**Chlorocebus sabaeus SRSF9, Serine and arginine rich splicing factor 9**

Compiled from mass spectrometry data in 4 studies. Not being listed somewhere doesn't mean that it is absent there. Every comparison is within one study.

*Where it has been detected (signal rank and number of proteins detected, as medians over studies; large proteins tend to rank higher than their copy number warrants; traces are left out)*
* COS-7 cells; rank 580 of 7900 (1 study)
* Vero E6 cells; rank 760 of 5100 (2 studies, 100 to 1400)
* Vero E6 cells (Chlorocebus sabaeus with Severe acute respiratory syndrome coronavirus 2); rank 910 of 4400 (3 studies, 200 to 1600)